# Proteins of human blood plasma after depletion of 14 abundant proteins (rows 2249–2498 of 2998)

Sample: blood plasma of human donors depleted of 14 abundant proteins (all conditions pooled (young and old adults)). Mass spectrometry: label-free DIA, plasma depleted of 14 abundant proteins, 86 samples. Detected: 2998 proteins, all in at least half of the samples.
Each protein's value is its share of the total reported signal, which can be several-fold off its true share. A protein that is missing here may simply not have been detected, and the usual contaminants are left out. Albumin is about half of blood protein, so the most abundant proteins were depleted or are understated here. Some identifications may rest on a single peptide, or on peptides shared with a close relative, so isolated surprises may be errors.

  CRIP2 – Cysteine-rich protein 2: 0.4 ppm, found in 83 of 86
  PGGT1B – Geranylgeranyl transferase type-1 subunit beta: 0.4 ppm, found in 75 of 86
  DMBT1 – Scavenger receptor cysteine-rich domain-containing protein DMBT1: 0.4 ppm, found in 63 of 86
  AKT1 – RAC-alpha serine/threonine-protein kinase: 0.4 ppm
  COPS2 – COP9 signalosome complex subunit 2: 0.4 ppm, found in 85 of 86
  AP1S2 – AP-1 complex subunit sigma-2: 0.4 ppm, found in 85 of 86
  ARL3 – ADP-ribosylation factor-like protein 3: 0.4 ppm, found in 77 of 86
  FKBP4 – Peptidyl-prolyl cis-trans isomerase FKBP4: 0.4 ppm
  PDGFRA – Platelet-derived growth factor receptor alpha: 0.39 ppm
  PPP5C – Serine/threonine-protein phosphatase 5: 0.39 ppm, found in 85 of 86
  SEMA3D – Semaphorin-3D: 0.39 ppm, found in 83 of 86
  STAT1 – Signal transducer and activator of transcription 1-alpha/beta: 0.39 ppm, found in 85 of 86
  HINT1 – Adenosine 5'-monophosphoramidase HINT1: 0.39 ppm, found in 85 of 86
  IGKV6D-21 – Immunoglobulin kappa variable 6D-21: 0.39 ppm, found in 51 of 86
  AP2A2 – AP-2 complex subunit alpha-2: 0.39 ppm
  INPP4B – Inositol polyphosphate 4-phosphatase type II: 0.39 ppm, found in 85 of 86
  SPAG9 – C-Jun-amino-terminal kinase-interacting protein 4: 0.39 ppm, found in 81 of 86
  TNPO1 – Transportin-1: 0.39 ppm, found in 84 of 86
  ARMT1 – Damage-control phosphatase ARMT1: 0.39 ppm, found in 64 of 86
  TNFRSF1B – Tumor necrosis factor receptor superfamily member 1B: 0.39 ppm, found in 84 of 86
  CHORDC1 – Cysteine and histidine-rich domain-containing protein 1: 0.39 ppm
  SOST – Sclerostin: 0.39 ppm, found in 53 of 86
  P0DOX4 – Immunoglobulin epsilon heavy chain: 0.39 ppm, found in 66 of 86
  SELPLG – P-selectin glycoprotein ligand 1: 0.38 ppm, found in 72 of 86
  UBA6 – Ubiquitin-like modifier-activating enzyme 6: 0.38 ppm
  EPHX2 – Bifunctional epoxide hydrolase 2: 0.38 ppm, found in 80 of 86
  CRISP2 – Cysteine-rich secretory protein 2: 0.38 ppm, found in 81 of 86
  MRI1 – Methylthioribose-1-phosphate isomerase: 0.38 ppm, found in 82 of 86
  LSP1 – Lymphocyte-specific protein 1: 0.38 ppm, found in 85 of 86
  HBG1 – Hemoglobin subunit gamma-1: 0.38 ppm, found in 74 of 86
  PSAT1 – Phosphoserine aminotransferase: 0.38 ppm
  SHPK – Sedoheptulokinase: 0.38 ppm, found in 84 of 86
  B3GALT6 – Beta-1,3-galactosyltransferase 6: 0.38 ppm, found in 55 of 86
  MAN2C1 – Alpha-mannosidase 2C1: 0.38 ppm, found in 82 of 86
  CD101 – Immunoglobulin superfamily member 2: 0.38 ppm, found in 85 of 86
  MTMR12 – Myotubularin-related protein 12: 0.38 ppm, found in 85 of 86
  STK10 – Serine/threonine-protein kinase 10: 0.38 ppm, found in 84 of 86
  TES – Testin: 0.38 ppm
  PRKAA1 – 5'-AMP-activated protein kinase catalytic subunit alpha-1: 0.38 ppm, found in 85 of 86
  FERMT2 – Fermitin family homolog 2: 0.38 ppm
  SARG – Specifically androgen-regulated gene protein: 0.38 ppm, found in 66 of 86
  EIF2A – Eukaryotic translation initiation factor 2A: 0.38 ppm, found in 81 of 86
  SEC31A – Protein transport protein Sec31A: 0.38 ppm
  KREMEN1 – Kremen protein 1: 0.38 ppm
  MNDA – Myeloid cell nuclear differentiation antigen: 0.38 ppm, found in 71 of 86
  CD200R1 – Cell surface glycoprotein CD200 receptor 1: 0.38 ppm, found in 80 of 86
  CXCL3 – C-X-C motif chemokine 3: 0.37 ppm, found in 71 of 86
  CD22 – B-cell receptor CD22: 0.37 ppm, found in 73 of 86
  JUP – Junction plakoglobin: 0.37 ppm
  MAN1B1 – Endoplasmic reticulum mannosyl-oligosaccharide 1,2-alpha-mannosidase: 0.37 ppm
  GALNT14 – Polypeptide N-acetylgalactosaminyltransferase 14: 0.37 ppm, found in 74 of 86
  LAMA4 – Laminin subunit alpha-4: 0.37 ppm
  CD300A – CMRF35-like molecule 8: 0.37 ppm, found in 73 of 86
  CTPS1 – CTP synthase 1: 0.37 ppm, found in 85 of 86
  CASP6 – Caspase-6: 0.37 ppm, found in 82 of 86
  MAVS – Mitochondrial antiviral-signaling protein: 0.37 ppm, found in 78 of 86
  STK38 – Serine/threonine-protein kinase 38: 0.37 ppm, found in 84 of 86
  IGLV3-10 – Immunoglobulin lambda variable 3-10: 0.37 ppm, found in 67 of 86
  AKT2 – RAC-beta serine/threonine-protein kinase: 0.37 ppm
  ADH6 – Alcohol dehydrogenase 6: 0.37 ppm, found in 82 of 86
  IGHG4 – Immunoglobulin heavy constant gamma 4: 0.37 ppm, found in 72 of 86
  ACSL4 – Long-chain-fatty-acid--CoA ligase 4: 0.37 ppm
  FUT8 – Alpha-(1,6)-fucosyltransferase: 0.37 ppm, found in 81 of 86
  TSC22D4 – TSC22 domain family protein 4: 0.36 ppm, found in 82 of 86
  FARSB – Phenylalanine--tRNA ligase beta subunit: 0.36 ppm, found in 84 of 86
  COPS7B – COP9 signalosome complex subunit 7b: 0.36 ppm, found in 67 of 86
  QNG1 – Queuosine 5'-phosphate N-glycosylase/hydrolase: 0.36 ppm, found in 68 of 86
  ITGBL1 – Integrin beta-like protein 1: 0.36 ppm
  LRIG1 – Leucine-rich repeats and immunoglobulin-like domains protein 1: 0.36 ppm, found in 85 of 86
  KLB – Beta-klotho: 0.36 ppm, found in 84 of 86
  MYH1 – Myosin-1: 0.36 ppm
  PYM1 – Partner of Y14 and mago: 0.36 ppm, found in 83 of 86
  MYOM2 – Myomesin-2: 0.36 ppm, found in 85 of 86
  GALT – Galactose-1-phosphate uridylyltransferase: 0.36 ppm, found in 82 of 86
  IPO9 – Importin-9: 0.36 ppm, found in 85 of 86
  SARAF – Store-operated calcium entry-associated regulatory factor: 0.36 ppm
  ALOX12 – Polyunsaturated fatty acid lipoxygenase ALOX12: 0.36 ppm, found in 85 of 86
  ACOT7 – Cytosolic acyl coenzyme A thioester hydrolase: 0.36 ppm, found in 75 of 86
  CS – Citrate synthase, mitochondrial: 0.36 ppm, found in 85 of 86
  SKP1 – S-phase kinase-associated protein 1: 0.36 ppm, found in 85 of 86
  CAMK2B – Calcium/calmodulin-dependent protein kinase type II subunit beta: 0.36 ppm, found in 74 of 86
  UBA5 – Ubiquitin-like modifier-activating enzyme 5: 0.36 ppm, found in 75 of 86
  EMILIN2 – EMILIN-2: 0.36 ppm
  PTMS – Parathymosin: 0.36 ppm, found in 71 of 86
  PCK2 – Phosphoenolpyruvate carboxykinase [GTP], mitochondrial: 0.36 ppm
  PPM1B – Protein phosphatase 1B: 0.36 ppm, found in 78 of 86
  IGHV3-9/IGHV3-43D – Immunoglobulin heavy variable 3-9: 0.36 ppm, found in 54 of 86
  IRAK4 – Interleukin-1 receptor-associated kinase 4: 0.35 ppm, found in 85 of 86
  HNRNPH1 – Heterogeneous nuclear ribonucleoprotein H: 0.35 ppm, found in 81 of 86
  TNFSF13 – Tumor necrosis factor ligand superfamily member 13: 0.35 ppm, found in 85 of 86
  FAF1 – FAS-associated factor 1: 0.35 ppm, found in 74 of 86
  GPC4 – Glypican-4: 0.35 ppm, found in 85 of 86
  PEF1 – Peflin: 0.35 ppm, found in 71 of 86
  FLT3 – Receptor-type tyrosine-protein kinase FLT3: 0.35 ppm
  LY96 – Lymphocyte antigen 96: 0.35 ppm, found in 82 of 86
  CSNK2B – Casein kinase II subunit beta: 0.35 ppm, found in 71 of 86
  CD300LG – CMRF35-like molecule 9: 0.35 ppm, found in 55 of 86
  PPIF – Peptidyl-prolyl cis-trans isomerase F, mitochondrial: 0.35 ppm, found in 64 of 86
  HDAC6 – Protein deacetylase HDAC6: 0.35 ppm, found in 67 of 86
  RIC8A – Chaperone Ric-8A: 0.35 ppm, found in 73 of 86
  PCDH17 – Protocadherin-17: 0.35 ppm
  SERPINB10 – Serpin B10: 0.35 ppm, found in 81 of 86
  GABARAPL2 – Gamma-aminobutyric acid receptor-associated protein-like 2: 0.35 ppm, found in 85 of 86
  ADSL – Adenylosuccinate lyase: 0.35 ppm, found in 83 of 86
  PCSK6 – Proprotein convertase subtilisin/kexin type 6: 0.35 ppm, found in 83 of 86
  AP1S1 – AP-1 complex subunit sigma-1A: 0.35 ppm, found in 85 of 86
  KHK – Ketohexokinase: 0.35 ppm, found in 82 of 86
  TINAGL1 – Tubulointerstitial nephritis antigen-like: 0.34 ppm
  TNS1 – Tensin-1: 0.34 ppm, found in 77 of 86
  NAMPT – Nicotinamide phosphoribosyltransferase: 0.34 ppm, found in 84 of 86
  NPTXR – Neuronal pentraxin receptor: 0.34 ppm
  RABGGTA – Geranylgeranyl transferase type-2 subunit alpha: 0.34 ppm, found in 73 of 86
  ERBB4 – Receptor tyrosine-protein kinase erbB-4: 0.34 ppm, found in 82 of 86
  PCYT2 – Ethanolamine-phosphate cytidylyltransferase: 0.34 ppm, found in 74 of 86
  LGALS7 – Galectin-7: 0.34 ppm, found in 82 of 86
  EIF3J – Eukaryotic translation initiation factor 3 subunit J: 0.34 ppm, found in 59 of 86
  VLDLR – Very low-density lipoprotein receptor: 0.34 ppm
  ITGA3 – Integrin alpha-3: 0.34 ppm, found in 83 of 86
  NCKAP1 – Nck-associated protein 1: 0.34 ppm, found in 85 of 86
  GALK2 – N-acetylgalactosamine kinase: 0.34 ppm, found in 60 of 86
  SWAP70 – Switch-associated protein 70: 0.34 ppm, found in 80 of 86
  RNF123 – E3 ubiquitin-protein ligase RNF123: 0.34 ppm, found in 83 of 86
  MAPK9 – Mitogen-activated protein kinase 9: 0.34 ppm, found in 83 of 86
  PSMD7 – 26S proteasome non-ATPase regulatory subunit 7: 0.34 ppm, found in 83 of 86
  RTCB – RNA-splicing ligase RtcB homolog: 0.34 ppm, found in 84 of 86
  SYNCRIP – Heterogeneous nuclear ribonucleoprotein Q: 0.33 ppm, found in 83 of 86
  RAB35 – Ras-related protein Rab-35: 0.33 ppm
  APEX1 – DNA repair nuclease/redox regulator APEX1: 0.33 ppm, found in 68 of 86
  SCFD1 – Sec1 family domain-containing protein 1: 0.33 ppm, found in 84 of 86
  ELMO1 – Engulfment and cell motility protein 1: 0.33 ppm, found in 54 of 86
  SMAP2 – Stromal membrane-associated protein 2: 0.33 ppm, found in 62 of 86
  RPN2 – Dolichyl-diphosphooligosaccharide--protein glycosyltransferase subunit 2: 0.33 ppm, found in 80 of 86
  COASY – Bifunctional coenzyme A synthase: 0.33 ppm, found in 83 of 86
  PPID – Peptidyl-prolyl cis-trans isomerase D: 0.33 ppm, found in 77 of 86
  PSMD4 – 26S proteasome non-ATPase regulatory subunit 4: 0.33 ppm, found in 83 of 86
  NCK1 – SH2/SH3 adapter protein NCK1: 0.32 ppm, found in 82 of 86
  WNK1 – Serine/threonine-protein kinase WNK1: 0.32 ppm, found in 76 of 86
  PAK1 – Serine/threonine-protein kinase PAK 1: 0.32 ppm
  STAMBP – STAM-binding protein: 0.32 ppm, found in 85 of 86
  DDC – Aromatic-L-amino-acid decarboxylase: 0.32 ppm, found in 85 of 86
  TXNRD2 – Thioredoxin reductase 2, mitochondrial: 0.32 ppm, found in 82 of 86
  EIF3I – Eukaryotic translation initiation factor 3 subunit I: 0.32 ppm, found in 79 of 86
  FTH1 – Ferritin heavy chain: 0.32 ppm, found in 83 of 86
  SEMA3C – Semaphorin-3C: 0.32 ppm, found in 82 of 86
  MAPK3 – Mitogen-activated protein kinase 3: 0.32 ppm, found in 63 of 86
  LAMC3 – Laminin subunit gamma-3: 0.32 ppm, found in 85 of 86
  RNASE3 – Eosinophil cationic protein: 0.32 ppm, found in 47 of 86
  LRP6 – Low-density lipoprotein receptor-related protein 6: 0.32 ppm
  CIAPIN1 – Anamorsin: 0.32 ppm, found in 84 of 86
  COLEC12 – Collectin-12: 0.32 ppm
  ATP1B2 – Sodium/potassium-transporting ATPase subunit beta-2: 0.32 ppm, found in 64 of 86
  NDRG2 – Protein NDRG2: 0.32 ppm, found in 75 of 86
  GP9 – Platelet glycoprotein IX: 0.32 ppm, found in 73 of 86
  EIF3H – Eukaryotic translation initiation factor 3 subunit H: 0.32 ppm, found in 54 of 86
  NUDC – Nuclear migration protein nudC: 0.32 ppm, found in 85 of 86
  PRELP – Prolargin: 0.32 ppm
  SEC23A – Protein transport protein Sec23A: 0.31 ppm, found in 82 of 86
  ERO1A – ERO1-like protein alpha: 0.31 ppm
  EPX – Eosinophil peroxidase: 0.31 ppm, found in 63 of 86
  COCH – Cochlin: 0.31 ppm
  STX11 – Syntaxin-11: 0.31 ppm, found in 80 of 86
  ACO2 – Aconitate hydratase, mitochondrial: 0.31 ppm, found in 65 of 86
  MARS1 – Methionine--tRNA ligase, cytoplasmic: 0.31 ppm, found in 73 of 86
  FBP2 – Fructose-1,6-bisphosphatase isozyme 2: 0.31 ppm, found in 57 of 86
  PIK3R1 – Phosphatidylinositol 3-kinase regulatory subunit alpha: 0.31 ppm, found in 72 of 86
  GLDC – Glycine dehydrogenase (decarboxylating), mitochondrial: 0.31 ppm, found in 69 of 86
  L3HYPDH – Trans-3-hydroxy-L-proline dehydratase: 0.31 ppm, found in 69 of 86
  PDXK – Pyridoxal kinase: 0.31 ppm
  PAFAH1B3 – Platelet-activating factor acetylhydrolase IB subunit alpha1: 0.31 ppm, found in 85 of 86
  GCA – Grancalcin: 0.31 ppm, found in 77 of 86
  RCSD1 – CapZ-interacting protein: 0.31 ppm
  FCER2 – Low affinity immunoglobulin epsilon Fc receptor: 0.31 ppm, found in 79 of 86
  AGXT – Alanine--glyoxylate aminotransferase: 0.31 ppm, found in 64 of 86
  CORO7 – Coronin-7: 0.3 ppm, found in 80 of 86
  SPAST – Spastin: 0.3 ppm, found in 80 of 86
  SPTAN1 – Spectrin alpha chain, non-erythrocytic 1: 0.3 ppm
  ATP6V1C1 – V-type proton ATPase subunit C 1: 0.3 ppm, found in 83 of 86
  STK3 – Serine/threonine-protein kinase 3: 0.3 ppm, found in 81 of 86
  PITPNC1 – Cytoplasmic phosphatidylinositol transfer protein 1: 0.3 ppm, found in 85 of 86
  PIK3CB – Phosphatidylinositol 4,5-bisphosphate 3-kinase catalytic subunit beta isoform: 0.3 ppm, found in 84 of 86
  NPTN – Neuroplastin: 0.3 ppm, found in 66 of 86
  ITGAM – Integrin alpha-M: 0.3 ppm, found in 85 of 86
  TUBA1C – Tubulin alpha-1C chain: 0.3 ppm, found in 47 of 86
  COPE – Coatomer subunit epsilon: 0.3 ppm, found in 83 of 86
  COPS6 – COP9 signalosome complex subunit 6: 0.3 ppm, found in 84 of 86
  CNP – 2',3'-cyclic-nucleotide 3'-phosphodiesterase: 0.3 ppm, found in 83 of 86
  PCDHGA12 – Protocadherin gamma-A12: 0.3 ppm, found in 75 of 86
  PRTN3 – Myeloblastin: 0.3 ppm, found in 61 of 86
  HNRNPA3 – Heterogeneous nuclear ribonucleoprotein A3: 0.3 ppm, found in 84 of 86
  CLMP – CXADR-like membrane protein: 0.3 ppm, found in 82 of 86
  GASK1A – Golgi-associated kinase 1A: 0.3 ppm, found in 70 of 86
  ATP6AP2 – Renin receptor: 0.3 ppm, found in 77 of 86
  EPG5 – Ectopic P granules protein 5 homolog: 0.3 ppm, found in 74 of 86
  CELA2A – Chymotrypsin-like elastase family member 2A: 0.3 ppm, found in 67 of 86
  TNIK – TRAF2 and NCK-interacting protein kinase: 0.3 ppm, found in 84 of 86
  IL1RN – Interleukin-1 receptor antagonist protein: 0.29 ppm, found in 76 of 86
  IGHV3-49 – Immunoglobulin heavy variable 3-49: 0.29 ppm, found in 74 of 86
  PTPN7 – Tyrosine-protein phosphatase non-receptor type 7: 0.29 ppm, found in 72 of 86
  PRKAR2A – cAMP-dependent protein kinase type II-alpha regulatory subunit: 0.29 ppm, found in 79 of 86
  DCPS – m7GpppX diphosphatase: 0.29 ppm
  KITLG – Kit ligand: 0.29 ppm, found in 43 of 86
  TNFRSF1A – Tumor necrosis factor receptor superfamily member 1A: 0.29 ppm
  CHST7 – Carbohydrate sulfotransferase 7: 0.29 ppm, found in 79 of 86
  CBS – Cystathionine beta-synthase: 0.29 ppm, found in 78 of 86
  VARS1 – Valine--tRNA ligase: 0.29 ppm, found in 81 of 86
  INPP5D – Phosphatidylinositol 3,4,5-trisphosphate 5-phosphatase 1: 0.29 ppm, found in 80 of 86
  ATE1 – Arginyl-tRNA--protein transferase 1: 0.29 ppm, found in 79 of 86
  ARRDC1 – Arrestin domain-containing protein 1: 0.29 ppm, found in 72 of 86
  LTBP3 – Latent-transforming growth factor beta-binding protein 3: 0.29 ppm
  HUWE1 – E3 ubiquitin-protein ligase HUWE1: 0.29 ppm, found in 84 of 86
  CUL3 – Cullin-3: 0.29 ppm, found in 83 of 86
  SNX9 – Sorting nexin-9: 0.29 ppm, found in 71 of 86
  GSK3B – Glycogen synthase kinase-3 beta: 0.29 ppm, found in 62 of 86
  TIPRL – TIP41-like protein: 0.29 ppm, found in 83 of 86
  SEPTIN9 – Septin-9: 0.29 ppm, found in 83 of 86
  EGF – Pro-epidermal growth factor: 0.29 ppm
  TPST2 – Protein-tyrosine sulfotransferase 2: 0.29 ppm
  RMDN3 – Regulator of microtubule dynamics protein 3: 0.28 ppm
  RHOG – Rho-related GTP-binding protein RhoG: 0.28 ppm, found in 67 of 86
  ICAM5 – Intercellular adhesion molecule 5: 0.28 ppm, found in 85 of 86
  SEC24C – Protein transport protein Sec24C: 0.28 ppm
  CRK – Adapter molecule crk: 0.28 ppm, found in 55 of 86
  ARF4 – ADP-ribosylation factor 4: 0.28 ppm, found in 85 of 86
  IGKV2-28/IGKV2D-28 – Immunoglobulin kappa variable 2-28: 0.28 ppm, found in 70 of 86
  DENND3 – DENN domain-containing protein 3: 0.28 ppm, found in 80 of 86
  AFAP1 – Actin filament-associated protein 1: 0.28 ppm, found in 47 of 86
  SRM – Spermidine synthase: 0.28 ppm, found in 82 of 86
  EML4 – Echinoderm microtubule-associated protein-like 4: 0.28 ppm, found in 75 of 86
  NT5C2 – Cytosolic purine 5'-nucleotidase: 0.28 ppm, found in 82 of 86
  RRBP1 – Ribosome-binding protein 1: 0.28 ppm, found in 83 of 86
  GFRA3 – GDNF family receptor alpha-3: 0.28 ppm, found in 58 of 86
  CNPY2 – Protein canopy homolog 2: 0.28 ppm, found in 77 of 86
  HTRA2 – Serine protease HTRA2, mitochondrial: 0.28 ppm, found in 44 of 86
  DNAJB11 – DnaJ homolog subfamily B member 11: 0.28 ppm, found in 52 of 86
  GALNT16 – Polypeptide N-acetylgalactosaminyltransferase 16: 0.27 ppm, found in 67 of 86
  PADI4 – Protein-arginine deiminase type-4: 0.27 ppm, found in 67 of 86
  CLCA1 – Calcium-activated chloride channel regulator 1: 0.27 ppm, found in 70 of 86
  PCBD2 – Pterin-4-alpha-carbinolamine dehydratase 2: 0.27 ppm, found in 76 of 86
  GNB4 – Guanine nucleotide-binding protein subunit beta-4: 0.27 ppm, found in 67 of 86
  TBCEL – Tubulin-specific chaperone cofactor E-like protein: 0.27 ppm, found in 84 of 86
  RAB4A – Ras-related protein Rab-4A: 0.27 ppm, found in 54 of 86
  EPB41L2 – Band 4.1-like protein 2: 0.27 ppm, found in 70 of 86
  DCTN3 – Dynactin subunit 3: 0.27 ppm, found in 62 of 86
  CD8A – T-cell surface glycoprotein CD8 alpha chain: 0.27 ppm, found in 75 of 86
  DDX39B – Spliceosome RNA helicase DDX39B: 0.27 ppm, found in 58 of 86
  STRN – Striatin: 0.27 ppm, found in 72 of 86
  SEC13 – Protein SEC13 homolog: 0.27 ppm, found in 66 of 86
  CPA6 – Carboxypeptidase A6: 0.27 ppm, found in 50 of 86
  PRPS2 – Ribose-phosphate pyrophosphokinase 2: 0.27 ppm, found in 52 of 86
  GNLY – Granulysin: 0.27 ppm, found in 66 of 86